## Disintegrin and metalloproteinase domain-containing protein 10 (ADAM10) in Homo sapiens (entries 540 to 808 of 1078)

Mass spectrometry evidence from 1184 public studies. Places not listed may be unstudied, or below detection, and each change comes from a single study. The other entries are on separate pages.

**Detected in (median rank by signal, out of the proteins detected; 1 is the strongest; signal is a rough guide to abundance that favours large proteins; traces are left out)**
  CHME3 cells | rank 2200 of 3800 (1 study)
  MDA-MB-468 cells | rank 3000 of 6700 (3 studies, 1600 to 4000)
  SCC61 cells | rank 2100 of 3300 (1 study)
  coronary artery smooth muscle cells | rank 2200 of 3600 (2 studies, 2100 to 2300)
  QH cells | rank 2200 of 3500 (1 study)
  high-grade glioma | rank 2500 of 4600 (1 study)
  HCC1937 cells | rank 2400 of 4100 (1 study)
  organotypic epidermis | rank 3000 of 6700 (1 study)
  valve interstitial cells | rank 3200 of 7600 (1 study)
  iPSC-derived retinal pigment epithelium | rank 3200 of 7600 (1 study)
  nasal mucosa | rank 2400 of 4000 (1 study)
  IMR-32 cells | rank 2100 of 3200 (1 study)
  THP-1 macrophages (Homo sapiens with Vaccinia virus) | rank 3200 of 7200 (1 study)
  PeTa cells | rank 2300 of 3700 (1 study)
  parietal cortex | rank 2300 of 3700 (1 study)
  femoral artery | rank 2300 of 3600 (1 study)
  Hs 578T cells | rank 2800 of 5600 (2 studies, 2500 to 3100)
  luminal progenitor cells | rank 2900 of 5800 (1 study)
  left ventricle | rank 3000 of 6200 (3 studies, 2500 to 3300)
  Tig120 fibroblasts | rank 2200 of 3500 (1 study)
  kidney tubules | rank 2700 of 5000 (1 study)
  2102Ep cells | rank 2200 of 3200 (1 study)
  OV81.2 cells | rank 3200 of 7200 (1 study)
  pancreatic neuroendocrine neoplasm | rank 3200 of 7000 (1 study)
  cerebral organoids | rank 3100 of 6500 (6 studies, 1800 to 3400)
  A2780 cells | rank 3100 of 6300 (2 studies, 2700 to 3400)
  T2 cells | rank 2600 of 4700 (1 study)
  adipose-derived stem cells | rank 2100 of 3100 (1 study)
  placental villi (Homo sapiens with Zika virus) | rank 2200 of 3200 (1 study)
  RERF-LC-KJ cells | rank 2200 of 3300 (1 study)
  CaOV3 cells | rank 2700 of 5000 (1 study)
  PNT1A cells | rank 2800 of 5300 (1 study)
  OVSAHO cells | rank 2700 of 5000 (1 study)
  regulatory T cells | rank 2200 of 3100 (1 study)
  right atrial appendage | rank 2400 of 3900 (1 study)
  HGEK-16 gingival keratinocytes (Homo sapiens with Aggregatibacter aphrophilus with Aggregatibacter actinomycetemcomitans) | rank 2200 of 3300 (1 study)
  NB1 cells | rank 3500 of 8300 (2 studies, 3200 to 3900)
  BT-474 cells | rank 3400 of 7700 (2 studies, 3100 to 3800)
  HGEK-16 gingival keratinocytes | rank 2200 of 3100 (1 study)
  induced regulatory T cells | rank 2300 of 3500 (1 study)
  tumor-associated macrophages | rank 2700 of 4700 (2 studies, 1300 to 4100)
  jejunal enterocytes | rank 3100 of 6200 (1 study)
  UPMM3 cells | rank 2200 of 3200 (1 study)
  pluripotent stem cell-derived neurons | rank 2500 of 4100 (1 study)
  JeKo-1 cells | rank 3000 of 5500 (1 study)
  sperm | rank 2800 of 5000 (4 studies, 860 to 3600)
  SK-N-BE(2)-C cells | rank 2700 of 4700 (1 study)
  HMEC-1 cells | rank 2300 of 3300 (1 study)
  OVCAR-8 cells | rank 3200 of 6300 (2 studies, 2300 to 4100)
  DAOY cells | rank 3100 of 5900 (2 studies, 1900 to 4300)
  H460 cells | rank 3300 of 6500 (1 study)
  paraganglioma | rank 2400 of 3500 (1 study)
  TIG-3 cells | rank 3300 of 6700 (1 study)
  SW1463 cells | rank 3800 of 8600 (1 study)
  AMO-1 cells | rank 2900 of 5300 (1 study)
  SK-N-BE(2) cells (Homo sapiens with Human alphaherpesvirus 3) | rank 3000 of 5600 (1 study)
  differentiated neural progenitor cells | rank 3100 of 5900 (1 study)
  aortic valve | rank 2500 of 3800 (1 study)
  skin organoid epidermis | rank 3400 of 7100 (1 study)
  patient-derived glioblastoma cells | rank 2600 of 4100 (1 study)
  stem cell-derived cerebral organoids | rank 3000 of 5600 (1 study)
  CuFi-5 cells | rank 2500 of 3700 (1 study)
  RCC4 cells | rank 3300 of 6300 (1 study)
  monocyte-derived mature dendritic cells | rank 2600 of 3900 (1 study)
  THP-1 cells (Homo sapiens with Semliki Forest virus) | rank 2900 of 4900 (1 study)
  VL-17A cells | rank 3200 of 6100 (1 study)
  SK-BR-3 cells | rank 3100 of 5700 (2 studies, 2800 to 3500)
  ES-2 cells | rank 2900 of 4800 (1 study)
  HEK293T cells | rank 3500 of 7100 (18 studies, middle half 2900 to 3700)
  keratinocytes | rank 2700 of 4300 (3 studies, 340 to 3100)
  mature monocyte-derived dendritic cells (Homo sapiens with human herpesvirus 2) | rank 2600 of 3800 (1 study)
  stem cell-derived cardiomyocyte aggregates | rank 2600 of 4000 (1 study)
  22Rv1 cells | rank 3000 of 5200 (7 studies, 1200 to 4100)
  right atrium | rank 3100 of 5200 (2 studies, 2900 to 3200)
  QBI-293 cells | rank 3600 of 7000 (1 study)
  iPSC-derived cortical neurons | rank 3200 of 5500 (2 studies, 2800 to 3500)
  monocyte-derived mature dendritic cells (Homo sapiens with Human alphaherpesvirus 2) | rank 2700 of 3900 (1 study)
  mobilized peripheral blood CD34+ cells | rank 3900 of 8300 (1 study)
  OPM-2 cells | rank 3900 of 8100 (1 study)
  MDA-MB-415 cells | rank 2700 of 4000 (1 study)
  mammary xenograft tumor (Homo sapiens with Mus musculus) | rank 3900 of 8100 (1 study)
  prefrontal cortex | rank 4000 of 8500 (1 study)
  lymphoma cell lines | rank 4100 of 9100 (1 study)
  monocyte-derived mature dendritic cells (Homo sapiens with Human alphaherpesvirus 1) | rank 2700 of 3900 (1 study)
  Mast97 cells | rank 4100 of 8700 (1 study)
  KCNR cells | rank 4100 of 8700 (1 study)
  T-ALL cells | rank 3800 of 7500 (1 study)
  MAST109 cells | rank 4100 of 8700 (1 study)
  BLM cells | rank 3900 of 7700 (1 study)
  adrenal gland | rank 3700 of 6900 (2 studies, 3500 to 3900)
  left atrium | rank 3300 of 5300 (1 study)
  interventricular septum | rank 3300 of 5400 (1 study)
  SUM159PT cells | rank 3400 of 5600 (3 studies, 2700 to 3700)
  AC16 cells | rank 3700 of 6500 (2 studies, 3600 to 3700)
  NCI-H2030 cells | rank 3400 of 5600 (2 studies, 3200 to 3600)
  myocardium | rank 3500 of 6000 (1 study)
  dental pulp stem cells | rank 3000 of 4400 (1 study)
  fibroblasts (Homo sapiens with human cytomegalovirus) | rank 3700 of 6600 (1 study)
  cultured breast cell line | rank 3800 of 6900 (1 study)
  SK-MEL-147 cells | rank 4100 of 8000 (1 study)
  iPSC-derived midbrain dopaminergic neurons | rank 3800 of 6800 (2 studies, 3800 to 3900)
  HEK293 Flp-In cells | rank 4300 of 8400 (1 study)
  DKFZ-BT40 cells | rank 3500 of 5600 (1 study)
  A375R cells | rank 3500 of 5600 (1 study)
  head and neck squamous cell carcinoma tumor | rank 4500 of 9200 (1 study)
  testis | rank 3600 of 5700 (1 study)
  liver spheroids | rank 3700 of 5900 (1 study)
  LP-1 cells | rank 4400 of 8100 (1 study)
  blastocyst | rank 3800 of 5800 (1 study)
  soleus muscle | rank 3800 of 5800 (1 study)
  MDA-MB-231-LM2 cells | rank 3900 of 5600 (1 study)
  articular chondrocytes | rank 4900 of 7200 (1 study)
  Flp-In T-REx 293 cells | rank 5400 of 8300 (1 study)

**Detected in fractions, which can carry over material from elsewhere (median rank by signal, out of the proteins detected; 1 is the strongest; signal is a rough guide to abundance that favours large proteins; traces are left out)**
  colorectal cancer organoids, culture medium | rank 22 of 3700 (1 study)
  pancreatic cancer cell lines, cell surface | rank 22 of 3600 (1 study)
  AGS cells, extracellular vesicles | rank 38 of 1400 (1 study)
  AGS cells, extracellular vesicles (Homo sapiens with Helicobacter pylori) | rank 41 of 1600 (1 study)
  glioma cells, extracellular vesicles | rank 39 of 980 (1 study)
  RS4;11 cells, cell surface | rank 64 of 2600 (1 study)
  LNCaP cells, extracellular vesicles | rank 78 of 3800 (1 study)
  REH cells, cell surface | rank 67 of 2300 (1 study)
  786-O cells, extracellular vesicles | rank 37 of 690 (1 study)
  SEM cells, cell surface | rank 71 of 2400 (1 study)
  A549 cells, early endosomes (Homo sapiens with Influenza A virus) | rank 140 of 7400 (1 study)
  B-ALL cell lines, cell surface | rank 45 of 750 (1 study)
  COLO 205 cells, extracellular vesicles | rank 77 of 2100 (1 study)
  brain microvascular endothelial cells, extracellular vesicles | rank 66 of 1500 (1 study)
  kidney organoids, cell surface | rank 32 of 350 (1 study)
  A3.01 cells, extracellular vesicles | rank 48 of 770 (1 study)
  HEK293T cells, extracellular vesicles | rank 91 of 2300 (4 studies, 62 to 190)
  LS1034 cells, culture medium | rank 150 of 5700 (1 study)
  HaCaT cells, cell surface | rank 67 of 1100 (1 study)
  LAPC-4 cells, extracellular vesicles | rank 150 of 5600 (1 study)
  HIPEC cells, extracellular vesicles | rank 100 of 2200 (1 study)
  BEL-1 cells, cell surface | rank 110 of 2300 (1 study)
  BV-173 cells, cell surface | rank 120 of 2500 (1 study)
  monocytes, cell surface | rank 54 of 500 (1 study)
  Kelly cells, culture medium | rank 64 of 690 (1 study)
  CD14+ monocytes, cell surface | rank 58 of 500 (1 study)
  MIHA cells, extracellular vesicles | rank 110 of 1800 (1 study)
  THP-1 cells, cell surface | rank 61 of 540 (1 study)
  HIPEC cells, extracellular vesicles (Homo sapiens with Human betaherpesvirus 5) | rank 120 of 2300 (1 study)
  MDA-MB-468 cells, culture medium | rank 130 of 2400 (1 study)
  BxPC-3 cells, culture medium | rank 140 of 2600 (1 study)
  T128 cells, cell surface | rank 140 of 2800 (1 study)
  brain microvascular endothelial cells, extracellular vesicles (Homo sapiens with Escherichia coli) | rank 94 of 1200 (1 study)
  TOM-1 cells, cell surface | rank 130 of 2300 (1 study)
  PANC-1 cells, extracellular vesicles | rank 140 of 2500 (1 study)
  A549 cells, late endosomes (Homo sapiens with Influenza A virus) | rank 240 of 7200 (1 study)
  NB-19 cells, culture medium | rank 79 of 750 (1 study)
  LoVo cells, extracellular vesicles | rank 130 of 2000 (1 study)
  SUP-B15 cells, cell surface | rank 140 of 2300 (1 study)
  pancreatic cancer cell lines, culture medium | rank 160 of 2900 (2 studies, 120 to 200)
  KOPN-8 cells, cell surface | rank 140 of 2100 (1 study)
  MDA-MB-231 cells, extracellular vesicles | rank 130 of 1800 (7 studies, 36 to 580)
  metastatic melanoma tissue, extracellular vesicles | rank 250 of 6000 (1 study)
  vascular smooth muscle cells, extracellular vesicles | rank 200 of 3900 (1 study)
  YTS-1 cells, extracellular vesicles | rank 67 of 410 (1 study)
  natural killer cells, extracellular vesicles | rank 88 of 700 (1 study)
  placental mesenchymal stromal cells, extracellular vesicles | rank 100 of 880 (1 study)
  myotubes, culture medium | rank 170 of 2500 (1 study)
  cerebrospinal fluid, extracellular vesicles | rank 75 of 470 (1 study)
  fibroblasts, culture medium | rank 130 of 1300 (1 study)
  P493-6 cells, membranes | rank 190 of 2700 (1 study)
  cardiac progenitor cells, extracellular vesicles | rank 120 of 960 (2 studies, 96 to 130)
  ASC52telo cells, extracellular vesicles | rank 230 of 3700 (1 study)
  A431 cells, culture medium | rank 120 of 1100 (1 study)
  PLB-985 cells, extracellular vesicles (Homo sapiens with Aspergillus fumigatus) | rank 140 of 1500 (1 study)
  EBV B lymphoblastoid cells, cell surface | rank 200 of 2700 (1 study)
  MCF10A cells, extracellular vesicles | rank 150 of 1500 (2 studies, 47 to 250)
  HaCaT cells, culture medium | rank 130 of 1100 (3 studies, 110 to 270)
  SupT1 cells, virions (Homo sapiens with Human immunodeficiency virus 1) | rank 75 of 370 (1 study)
  Caco-2 cells, extracellular vesicles | rank 160 of 1700 (1 study)
  regulatory T cells, extracellular vesicles | rank 120 of 840 (1 study)
  HCT116 cells, extracellular vesicles | rank 140 of 1200 (2 studies, 120 to 170)
  1411H cells, culture medium | rank 130 of 990 (1 study)
  HBEC3-KT cells, culture medium | rank 86 of 460 (1 study)
  OVCAR-8 cells, cell surface | rank 150 of 1300 (1 study)
  Expi293F cells, extracellular vesicles | rank 220 of 2900 (1 study)
  MIA PaCa-2 cells, culture medium | rank 210 of 2500 (3 studies, 81 to 310)
  OMM2.5 cells, extracellular vesicles | rank 160 of 1600 (1 study)
  PLB-985 cells, extracellular vesicles | rank 160 of 1500 (1 study)
  platelets, extracellular vesicles | rank 120 of 810 (1 study)
  C91/PL cells, virions (Homo sapiens with Human T-lymphotropic virus 1) | rank 190 of 2100 (1 study)
  N/TERT keratinocytes, cell surface | rank 230 of 2800 (1 study)
  BJAB cells, cell surface | rank 130 of 940 (1 study)
  HT-29 cells, extracellular vesicles | rank 210 of 2300 (1 study)
  lung, extracellular vesicles | rank 190 of 1800 (1 study)
  myeloma cell lines, cell surface | rank 130 of 850 (1 study)
  HBEC34-KT cells, culture medium | rank 170 of 1400 (1 study)
  A549 cells, culture medium | rank 240 of 2900 (2 studies, 160 to 330)
  PNT2 cells, membranes | rank 250 of 3000 (1 study)
  seminal plasma, extracellular vesicles | rank 130 of 720 (1 study)
  KM12L4a cells, culture medium | rank 250 of 2700 (1 study)
  pancreatic stellate cells, culture medium | rank 160 of 1100 (1 study)
  ARH-77 cells, cell surface | rank 250 of 2500 (1 study)
  cancer-associated fibroblasts, culture medium | rank 320 of 4100 (1 study)
  LoVo cells, culture medium | rank 240 of 2100 (1 study)
  colorectal cancer cell lines, culture medium | rank 330 of 4100 (1 study)
  PC-3 cells, extracellular vesicles | rank 160 of 1000 (3 studies, 92 to 640)
  plasma cells, cell surface | rank 300 of 3500 (1 study)
  HFFF-TERT fibroblasts, cell surface | rank 230 of 1900 (2 studies, 150 to 320)
  dental pulp stem cells, culture medium | rank 260 of 2300 (1 study)
  HEK293T cells, lysosomes | rank 280 of 2600 (1 study)
  Caco-2 cells, membranes | rank 280 of 2600 (1 study)
  Jurkat cells, extracellular vesicles | rank 350 of 4100 (2 studies, 160 to 550)
  PANC-1 cells, cell surface | rank 210 of 1400 (1 study)
  SK-MEL-147 cells, extracellular vesicles | rank 130 of 500 (1 study)
  COLO 205 cells, culture medium | rank 270 of 2200 (1 study)
  MDA-MB-231 cells, cell surface | rank 120 of 450 (1 study)
  RL95-2 cells, extracellular vesicles | rank 220 of 1400 (1 study)
  induced pluripotent stem cells, culture medium | rank 240 of 1600 (1 study)
  WI-26 fibroblasts, culture medium | rank 260 of 2000 (1 study)
  lung cancer cell lines, culture medium | rank 380 of 4100 (1 study)
  MRC-5 cells, membranes | rank 320 of 2800 (1 study)
  CD8+ T cells, extracellular vesicles | rank 140 of 580 (1 study)
  blood plasma, extracellular vesicles | rank 210 of 1200 (6 studies, 130 to 670)
  SH-SY5Y cells, cell surface | rank 300 of 2300 (1 study)
  myoblasts, membranes | rank 340 of 3000 (1 study)
  RKO cells, culture medium | rank 290 of 2200 (1 study)
  endothelial cells, extracellular vesicles | rank 210 of 1100 (1 study)
  brain white matter, myelin | rank 430 of 4600 (1 study)
  PANC-1 cells, culture medium | rank 240 of 1400 (2 studies, 230 to 250)
  bone marrow mesenchymal stromal cells, culture medium | rank 280 of 1900 (1 study)
  HEK293T cells, REEP5-positive ER membrane vesicles | rank 400 of 3700 (1 study)
  CD4+ T cells, extracellular vesicles | rank 210 of 1000 (1 study)
  bone marrow mesenchymal stem cells, culture medium | rank 200 of 870 (1 study)
  stem cells from human exfoliated deciduous teeth, culture medium | rank 310 of 2100 (1 study)
  MIA PaCa-2 cells, cell surface | rank 250 of 1300 (1 study)
  MDA-MB-231 cells, culture medium | rank 350 of 2700 (3 studies, 300 to 420)
  HS-5 cells, culture medium | rank 300 of 1900 (1 study)
  iPSC-derived astrocytes, extracellular vesicles | rank 430 of 3600 (1 study)
  monocyte-derived macrophages, cell surface | rank 210 of 890 (1 study)
  HCT116 cells, culture medium | rank 360 of 2400 (2 studies, 220 to 490)
  HUVEC, extracellular vesicles (Homo sapiens with Zika virus) | rank 190 of 660 (1 study)
  H1975 cells, culture medium | rank 180 of 640 (1 study)
  keratinocytes, culture medium | rank 270 of 1400 (2 studies, 260 to 290)
  DOK cells, migrasomes | rank 360 of 2300 (1 study)
  SW1573 cells, culture medium | rank 240 of 970 (1 study)
  SW480 cells, extracellular vesicles | rank 300 of 1600 (2 studies, 240 to 370)
  ARPE-19 cells, extracellular vesicles | rank 310 of 1700 (1 study)
  glomerulus, cellular fraction | rank 370 of 2300 (1 study)
  NBL-S cells, plasma membrane | rank 530 of 4800 (1 study)
  MCF7 cells, extracellular vesicles | rank 290 of 1500 (4 studies, 75 to 520)
  HT-29 cells, culture medium | rank 360 of 2200 (1 study)
  HCT116 cells, membranes | rank 440 of 3100 (2 studies, 300 to 580)
  trophectoderm stem cells, nanovesicles | rank 360 of 2100 (1 study)
  white matter, extracellular vesicles | rank 470 of 3500 (1 study)
  RPMI 8226 cells, cell surface | rank 440 of 2900 (2 studies, 400 to 490)
  iPSC-derived astrocytes, extracellular vesicles (Homo sapiens with JC polyomavirus) | rank 500 of 3600 (1 study)
  MM.1S cells, cell surface | rank 450 of 2900 (1 study)
  BxPC-3 cells, extracellular vesicles (Homo sapiens with Rattus norvegicus) | rank 260 of 960 (1 study)
  K562 cells, extracellular vesicles | rank 350 of 1700 (2 studies, 290 to 410)
  HEK293T cells, culture medium | rank 330 of 1600 (1 study)
  leukocyte- and platelet-rich fibrin, culture medium | rank 260 of 900 (1 study)
  platelets, secretome | rank 380 of 1900 (1 study)
  breast fibroblasts, extracellular vesicles | rank 300 of 1100 (1 study)
  trophectoderm stem cells, extracellular vesicles | rank 420 of 2300 (1 study)
  trophectoderm stem cells, cell surface | rank 280 of 1000 (1 study)
  MDS-L cells, nucleus | rank 440 of 2400 (1 study)
  Man-13 embryonic stem cells, culture medium | rank 440 of 2300 (1 study)
  rhabdomyosarcoma cells, membranes | rank 620 of 4500 (1 study)
  HNSCC cell lines, culture medium | rank 520 of 3000 (1 study)
  AMO-1 cells, cell surface | rank 490 of 2600 (3 studies, 280 to 650)
  ascites, extracellular vesicles | rank 520 of 2900 (1 study)
  IMR-5 cells, plasma membrane | rank 660 of 4500 (1 study)
  mesenchymal stromal cells, extracellular vesicles | rank 460 of 2200 (1 study)
  amniotic fluid, extracellular vesicles | rank 630 of 4100 (2 studies, 580 to 680)
  pancreatic ductal adenocarcinoma cells, secretome | rank 550 of 3100 (1 study)